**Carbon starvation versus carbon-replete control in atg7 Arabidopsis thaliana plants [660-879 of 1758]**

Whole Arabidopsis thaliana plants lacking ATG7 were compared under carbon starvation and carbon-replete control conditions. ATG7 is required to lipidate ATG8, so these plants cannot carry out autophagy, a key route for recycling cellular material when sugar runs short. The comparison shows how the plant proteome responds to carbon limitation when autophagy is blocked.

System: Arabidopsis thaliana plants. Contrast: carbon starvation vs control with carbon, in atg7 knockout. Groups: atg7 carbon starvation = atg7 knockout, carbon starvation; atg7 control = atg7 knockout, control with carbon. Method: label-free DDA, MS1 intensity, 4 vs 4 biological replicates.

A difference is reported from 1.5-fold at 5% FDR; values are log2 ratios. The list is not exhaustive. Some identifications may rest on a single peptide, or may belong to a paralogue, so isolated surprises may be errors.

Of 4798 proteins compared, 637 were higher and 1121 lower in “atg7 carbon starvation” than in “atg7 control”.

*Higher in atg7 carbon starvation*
symbol	description	log2_fold_change	replicates_agreeing	q
At3g11930	UspA domain-containing protein	+1.1	4/4	0.0002
ARP7	Actin-related protein 7	+1.1	4/4	0.003
HPR2	Glyoxylate/hydroxypyruvate reductase A HPR2	+1.1	4/4	3e-05
ECH2	Enoyl-CoA hydratase 2, peroxisomal	+1.1	4/4	3e-05
ATTI4	Defensin-like protein 196	+1.1	4/4	0.0002
ACCT1	Acetyl-CoA acetyltransferase 1	+1.1	4/4	6e-05
D14	Strigolactone esterase D14	+1.1	4/4	2e-06
At1g16650	S-adenosyl-L-methionine-dependent methyltransferases superfamily protein	+1.1	4/4	0.001
ML5	Protein MEI2-like 5	+1.1	4/4	0.01
PME5	Pectinesterase 5	+1.1	4/4	0.003
PSRP6	Large ribosomal subunit protein cL38	+1.1	4/4	7e-05
At3g07690	Glycerol-3-phosphate dehydrogenase [NAD(+)] At3g07690, cytosolic	+1.1	4/4	0.0002
LTPG1	Non-specific lipid transfer protein GPI-anchored 1	+1.1	4/4	0.0001
GDH1	Glutamate dehydrogenase 1	+1.1	4/4	1e-06
At5g26280	AT5g26280/T19G15_130	+1.1	4/4	6e-05
At1g06060	LisH and RanBPM domains containing protein	+1.1	4/4	6e-05
At5g53070	Large ribosomal subunit protein bL9c	+1.1	4/4	0.001
At1g76760	Thioredoxin Y1, chloroplastic	+1.0	4/4	0.002
RABA2D	Ras-related protein RABA2d	+1.0	4/4	0.002
JAL34	Jacalin-related lectin 34	+1.0	4/4	2e-06
At4g32960	BRISC and BRCA1-A complex member 1	+1.0	4/4	0.003
STY46	Serine/threonine-protein kinase STY46	+1.0	4/4	2e-05
PCAP1	Plasma membrane-associated cation-binding protein 1	+1.0	4/4	4e-07
POP2	Gamma-aminobutyrate transaminase POP2, mitochondrial	+1.0	4/4	2e-07
SDH2-2	Succinate dehydrogenase [ubiquinone] iron-sulfur subunit 2, mitochondrial	+1.0	4/4	0.005
SEC23B	Protein transport protein SEC23 B	+1.0	4/4	4e-06
At2g37230	Large ribosomal subunit protein mL102 (rPPR5)	+1.0	4/4	0.007
AT1G03220.1	secreted aspartic protease 2	+1.0	4/4	3e-05
GGPPS1	Heterodimeric geranylgeranyl pyrophosphate synthase large subunit 1, chloroplastic	+1.0	4/4	0.001
MDH2	Malate dehydrogenase 2, cytoplasmic	+1.0	4/4	1e-05
AGAL3	Alpha-galactosidase 3	+1.0	4/4	9e-07
AT1G27540.1	F-Box/DUF295 Brassiceae-specific 2	+1.0	4/4	6e-05
AGT2	Alanine--glyoxylate aminotransferase 2 homolog 1, mitochondrial	+1.0	4/4	5e-06
FLA9	Fasciclin-like arabinogalactan protein 9	+1.0	4/4	3e-05
PDK	[Pyruvate dehydrogenase (acetyl-transferring)] kinase, mitochondrial	+1.0	4/4	0.01
SUS3	Sucrose synthase 3	+1.0	4/4	0.01
At4g01883	Coenzyme Q-binding protein COQ10 START domain-containing protein	+1.0	4/4	0.02
ACX2	Acyl-coenzyme A oxidase 2, peroxisomal	+1.0	4/4	0.0004
At5g50180	(thale cress) hypothetical protein	+1.0	4/4	0.0004
ASP3	Aspartate aminotransferase 3, chloroplastic	+1.0	4/4	3e-07
FAHD1	Oxaloacetate tautomerase FAHD1, mitochondrial	+1.0	4/4	1e-05
NBR1	Protein NBR1 homolog	+1.0	4/4	2e-06
NHL3	NDR1/HIN1-like protein 3	+1.0	4/4	0.01
UGT73C6	UDP-glycosyltransferase 73C6	+0.9	4/4	0.01
AT4G16060.1		+0.9	4/4	0.001
DELTA-OAT	Ornithine aminotransferase, mitochondrial	+0.9	4/4	0.0002
At4g15640	Adenylyl cyclase	+0.9	4/4	9e-05
GH3.15	Indole-3-acetic acid-amido synthetase GH3.15	+0.9	4/4	1e-05
PAD1	Proteasome subunit alpha type-7-A	+0.9	4/4	8e-06
PYD3	Beta-ureidopropionase	+0.9	4/4	2e-06
TET8	Tetraspanin-8	+0.9	4/4	0.0001
At4g14930	(thale cress) hypothetical protein	+0.9	4/4	2e-05
TOL6	TOM1-like protein 6	+0.9	4/4	0.01
GSTF4	Glutathione S-transferase F4	+0.9	4/4	0.002
EXO	Protein EXORDIUM	+0.9	4/4	0.005
At3g03070	NADH dehydrogenase [ubiquinone] iron-sulfur protein 6, mitochondrial	+0.9	4/4	0.02
NUDT7	Nudix hydrolase 7	+0.9	4/4	0.0002
At3g59040	Pentatricopeptide repeat-containing protein At3g59040	+0.9	4/4	0.0008
TOL2	TOM1-like protein 2	+0.9	4/4	0.002
PIP2-1	Aquaporin PIP2-1	+0.9	4/4	0.0002
PEX11D	Peroxisomal membrane protein 11D	+0.9	4/4	0.0001
At5g07860	HXXXD-type acyl-transferase family protein	+0.9	4/4	0.007
ACX3	Acyl-coenzyme A oxidase 3, peroxisomal	+0.9	4/4	1e-06
CAT3	Catalase-3	+0.9	4/4	2e-05
AT2G26740.1	soluble epoxide hydrolase	+0.9	4/4	5e-05
At4g15545	Uncharacterized protein At4g15545	+0.9	4/4	0.002
AT1G51850.2	stress induced factor 2	+0.9	4/4	0.0004
PIMT1	Protein-L-isoaspartate O-methyltransferase 1	+0.9	4/4	0.04
SBT1.4	Subtilisin-like protease SBT1.4	+0.9	4/4	1e-05
At4g29490	Xaa-Pro dipeptidase	+0.9	4/4	1e-05
RAD52-1	DNA repair RAD52-like protein 1, mitochondrial	+0.9	4/4	0.002
GULLO2	L-gulonolactone oxidase 2	+0.9	4/4	0.002
GSTT1	Glutathione S-transferase T1	+0.9	4/4	8e-06
CYCLASE1	Cyclase-like protein 1	+0.9	4/4	1e-05
GASA7	Gibberellin-regulated protein 7	+0.9	4/4	0.01
SPP3A	Probable sucrose-phosphatase 3a	+0.9	4/4	0.009
CEN	Protein CENTRORADIALIS-like	+0.9	4/4	0.01
At5g11330	FAD-binding domain-containing protein	+0.9	4/4	8e-05
At5g42470	BRISC and BRCA1-A complex member 2	+0.9	4/4	0.001
At5g27820	(thale cress) hypothetical protein	+0.9	4/4	0.0002
RPN8B	26S proteasome non-ATPase regulatory subunit 7 homolog B	+0.9	4/4	7e-05
AT4G02120.2	CTP synthase 3	+0.9	4/4	0.0006
At1g26750	Small ribosomal subunit protein mS23	+0.9	4/4	0.003
PHYA	Phytochrome A	+0.9	4/4	0.007
MET1	Protein MET1, chloroplastic	+0.9	4/4	0.0003
ISS1	Aromatic aminotransferase ISS1	+0.9	4/4	2e-06
At1g71950	Subtilisin Propeptide-Like Inhibitor 1	+0.9	4/4	5e-05
ABCI20	ABC transporter I family member 20	+0.9	4/4	0.03
NIT1	Nitrilase 1	+0.9	4/4	0.0003
CSY2	Citrate synthase 2, peroxisomal	+0.9	4/4	0.0001
At1g48090	Calcium-dependent lipid-binding family protein	+0.9	4/4	0.02
CYP71B26	Cytochrome P450 71B26	+0.8	4/4	0.03
NUDT14	Nudix hydrolase 14, chloroplastic	+0.8	4/4	0.003
MFP2	Peroxisomal fatty acid beta-oxidation multifunctional protein MFP2	+0.8	4/4	3e-05
PBP1	PYK10-binding protein 1	+0.8	4/4	4e-07
At3g18295	(thale cress) hypothetical protein	+0.8	4/4	0.0009
GSTU7	Glutathione S-transferase U7	+0.8	4/4	0.002
HSP90-1	Heat shock protein 90-1	+0.8	4/4	9e-06
FMOGS-OX4	Flavin-containing monooxygenase FMO GS-OX4	+0.8	4/4	0.02
ABCI21	ABC transporter I family member 21	+0.8	4/4	0.001
At4g07820	(thale cress) hypothetical protein	+0.8	4/4	0.008
At2g21620	RESPONSIVE TO DESICCATION 2	+0.8	4/4	2e-06
AMI1	Amidase 1	+0.8	4/4	0.008
At4g14100	Uncharacterized protein At4g14100	+0.8	4/4	0.0004
At5g01650	MIF/D-DT-like 2	+0.8	4/4	6e-06
HMT-2	Homocysteine S-methyltransferase 2	+0.8	4/4	0.0003
MES1	Methylesterase 1	+0.8	4/4	0.0008
At1g70190	F20P5.9 protein	+0.8	4/4	0.01
At4g10300	(S)-ureidoglycine aminohydrolase cupin domain-containing protein	+0.8	4/4	0.002
UGT73B1	UDP-glycosyltransferase 73B1	+0.8	4/4	0.0002

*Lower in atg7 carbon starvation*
gene	description	log2_fold_change	replicates_agreeing	q
PSAG	Photosystem I reaction center subunit V, chloroplastic	-1.8	4/4	5e-07
APK1	Adenylyl-sulfate kinase 1, chloroplastic	-1.8	4/4	1e-05
POSF21	Probable transcription factor PosF21	-1.8	3/3	0.0005
TRM112A	Multifunctional methyltransferase subunit TRM112 homolog A	-1.8	4/4	0.002
At5g61240	Cf-5 disease resistance protein-like	-1.8	3/3	0.0002
DUT	Deoxyuridine 5'-triphosphate nucleotidohydrolase	-1.8	4/4	3e-06
KIN2	Stress-induced protein KIN2	-1.8	4/4	0.0006
At5g64180	Tropomyosin	-1.8	4/4	0.001
G6PD3	Glucose-6-phosphate 1-dehydrogenase 3, chloroplastic	-1.8	2/2	0.0002
IOS1	LRR receptor-like serine/threonine-protein kinase IOS1	-1.8	3/3	0.002
RH53	DEAD-box ATP-dependent RNA helicase 53, mitochondrial	-1.8	4/4	0.0003
COR15B	Protein COLD-REGULATED 15B, chloroplastic	-1.8	4/4	0.009
APS1	ATP sulfurylase 1, chloroplastic	-1.8	4/4	1e-06
At3g58180	Deoxyhypusine hydroxylase	-1.8	4/4	3e-05
At2g36835	(thale cress) hypothetical protein	-1.8	2/2	0.003
XTH8	Probable xyloglucan endotransglucosylase/hydrolase protein 8	-1.8	4/4	3e-06
At5g05360	At5g05360	-1.8	4/4	0.002
At1g30820	CTP synthase 1	-1.8	4/4	0.0003
SMG7	Nonsense-mediated mRNA decay factor SMG7	-1.8	2/2	0.009
At5g24690	Uncharacterized protein At5g24690	-1.7	4/4	4e-06
VOZ2	Transcription factor VOZ2	-1.7	4/4	2e-05
PU1	Pullulanase 1, chloroplastic	-1.7	4/4	0.0002
DHS1	Phospho-2-dehydro-3-deoxyheptonate aldolase 1, chloroplastic	-1.7	4/4	1e-07
psbD	Photosystem II D2 protein	-1.7	4/4	5e-07
MURE	UDP-N-acetylmuramoyl-L-alanyl-D-glutamate--2,6-diaminopimelate ligase MurE homolog, chloroplastic	-1.7	4/4	0.0005
LTPG16	Non-specific lipid transfer protein GPI-anchored 16	-1.7	2/2	0.002
At5g24060	Pentatricopeptide repeat (PPR) superfamily protein	-1.7	4/4	2e-05
EIN2	Ethylene-insensitive protein 2	-1.7	4/4	0.001
XTH4	Xyloglucan endotransglucosylase/hydrolase protein 4	-1.7	4/4	3e-05
SYP41	Tlg2p-like protein a	-1.7	3/3	0.006
FLS1	Flavonol synthase/flavanone 3-hydroxylase	-1.7	4/4	0.0001
LWD1	WD repeat-containing protein LWD1	-1.7	4/4	0.01
FMT	Clustered mitochondria protein	-1.7	4/4	4e-05
At1g27020	2-oxoadipate dioxygenase/decarboxylase	-1.7	4/4	1e-05
ISPG	4-hydroxy-3-methylbut-2-en-1-yl diphosphate synthase (ferredoxin), chloroplastic	-1.7	4/4	2e-06
At5g45950	GDSL esterase/lipase At5g45950	-1.7	4/4	5e-05
CITRX	Thioredoxin-like protein CITRX, chloroplastic	-1.7	4/4	8e-05
At5g09270	(thale cress) hypothetical protein	-1.7	4/4	0.0001
HHL1	Protein HHL1, chloroplastic	-1.7	4/4	0.0004
LTD	Protein LHCP TRANSLOCATION DEFECT	-1.7	4/4	0.0002
APS3	ATP-sulfurylase 3, chloroplastic	-1.7	4/4	4e-07
At2g23930	Probable small nuclear ribonucleoprotein G	-1.7	4/4	3e-05
RH50	DEAD-box ATP-dependent RNA helicase 50	-1.7	4/4	1e-05
CBSCBSPB1	CBS domain-containing protein CBSCBSPB1	-1.7	4/4	0.001
FTSH12	ATP-dependent zinc metalloprotease FTSH 12, chloroplastic	-1.7	4/4	0.0008
CP29B	RNA-binding protein CP29B, chloroplastic	-1.7	4/4	5e-07
At3g58640	non-specific serine/threonine protein kinase	-1.7	3/3	0.01
UGT71C2	UDP-glycosyltransferase 71C2	-1.7	4/4	5e-05
MCM2	DNA replication licensing factor MCM2	-1.7	3/3	0.003
CHLD	Magnesium-chelatase subunit ChlD, chloroplastic	-1.7	4/4	6e-06
APA2	Aspartic proteinase A2	-1.7	4/4	3e-07
At1g73110	Ribulose bisphosphate carboxylase/oxygenase activase, chloroplastic	-1.7	4/4	0.0001
At1g60000	AT1G60000 protein	-1.7	4/4	7e-07
PER45	Peroxidase 45	-1.7	4/4	2e-06
CRSP	CO(2)-response secreted protease	-1.7	3/3	0.009
FTSZ2-1	Cell division protein FtsZ homolog 2-1, chloroplastic	-1.7	4/4	1e-06
SEC10a	Exocyst complex component SEC10a	-1.6	4/4	0.01
At1g14650	Probable splicing factor 3A subunit 1	-1.6	4/4	0.0006
LHCB1.3	Chlorophyll a-b binding protein 1, chloroplastic	-1.6	4/4	5e-06
At5g09450	Pentatricopeptide repeat-containing protein At5g09450, mitochondrial	-1.6	4/4	7e-05
At5g22120	Uncharacterized protein At5g22120	-1.6	4/4	0.001
AGD7	ADP-ribosylation factor GTPase-activating protein AGD7	-1.6	4/4	3e-05
At2g28450	Zinc finger CCCH domain-containing protein 24	-1.6	4/4	0.0003
At2g18990	Thioredoxin domain-containing protein 9 homolog	-1.6	4/4	0.0004
At4g33500	Probable protein phosphatase 2C 62	-1.6	4/4	0.002
FY	Flowering time control protein FY	-1.6	2/2	0.009
At1g04200	Dymeclin	-1.6	4/4	0.05
SMT1	Cycloartenol-C-24-methyltransferase	-1.6	4/4	0.0003
RH47	DEAD-box ATP-dependent RNA helicase 47, mitochondrial	-1.6	4/4	0.001
At3g47070	Uncharacterized protein At3g47070	-1.6	4/4	3e-05
FAB2	Stearoyl-[acyl-carrier-protein] 9-desaturase 7, chloroplastic	-1.6	4/4	3e-07
At2g39670	Radical SAM superfamily protein	-1.6	4/4	2e-06
NEET	CDGSH iron-sulfur domain-containing protein NEET	-1.6	4/4	0.004
At4g29590	S-adenosyl-L-methionine-dependent methyltransferases superfamily protein	-1.6	4/4	0.0001
PAC	Protein PALE CRESS, chloroplastic	-1.6	4/4	3e-06
BETAB-AD	Beta-adaptin-like protein B	-1.6	4/4	2e-07
At1g42440	At1g42440/F7F22_7	-1.6	4/4	4e-05
FLA16	Fasciclin-like arabinogalactan protein 16	-1.6	4/4	0.001
At4g03150	Uncharacterized protein	-1.6	4/4	0.003
BZIP18	bZIP transcription factor 18	-1.6	2/2	0.01
At1g13690	(thale cress) hypothetical protein	-1.6	4/4	7e-05
LSG1-2	GTPase LSG1-2	-1.6	3/3	0.0007
At5g24710	Transducin/WD40-2 Protien	-1.6	4/4	8e-06
At3g20230	Ribosomal L18p/L5e family protein	-1.6	4/4	0.0002
CWINV1	Beta-fructofuranosidase, insoluble isoenzyme CWINV1	-1.6	4/4	0.007
MOS4	Pre-mRNA-splicing factor SPF27 homolog	-1.6	3/3	0.009
U2A'	U2 small nuclear ribonucleoprotein A'	-1.6	4/4	0.0007
WLIM1	LIM domain-containing protein WLIM1	-1.6	4/4	0.0003
MAM3	Methylthioalkylmalate synthase 3, chloroplastic	-1.6	4/4	4e-07
psaA	Photosystem I P700 chlorophyll a apoprotein A1	-1.6	4/4	6e-05
CS26	S-sulfo-L-cysteine synthase (O-acetyl-L-serine-dependent), chloroplastic	-1.6	4/4	5e-07
LIS	U4/U6 small nuclear ribonucleoprotein PRP4-like protein	-1.6	4/4	9e-05
VHA-G2	V-type proton ATPase subunit G2	-1.6	4/4	1e-05
At2g43620	Endochitinase At2g43620	-1.6	4/4	0.02
FTSH5	ATP-dependent zinc metalloprotease FTSH 5, chloroplastic	-1.6	4/4	1e-07
FDC2	Ferredoxin C 2, chloroplastic	-1.6	4/4	4e-06
PPD2	PsbP domain-containing protein 2, chloroplastic	-1.6	4/4	0.02
AT1G70770.1		-1.6	4/4	6e-05
At5g64130	(thale cress) hypothetical protein	-1.5	4/4	7e-07
At2g18400	Putative ribosomal protein L6	-1.5	4/4	0.0003
ABCI8	Iron-sulfur cluster assembly SufBD family protein ABCI8, chloroplastic	-1.5	4/4	2e-06
At2g04520	Eukaryotic translation initiation factor 4C	-1.5	4/4	0.007
psbB	Photosystem II CP47 reaction center protein	-1.5	4/4	4e-05
4CL2	4-coumarate--CoA ligase 2	-1.5	2/2	0.02
AT3G63160.1	outer envelope protein 7.2, outer envelope protein 6	-1.5	4/4	6e-06
CYP51G1	Sterol 14-demethylase	-1.5	4/4	0.0002
E1-BETA-2	Pyruvate dehydrogenase E1 component subunit beta-3, chloroplastic	-1.5	4/4	5e-07
At2g47640	Small nuclear ribonucleoprotein Sm D2	-1.5	4/4	0.004
At1g64255	MuDR family transposase	-1.5	4/4	0.0005
VHA-F	V-type proton ATPase subunit F	-1.5	4/4	1e-05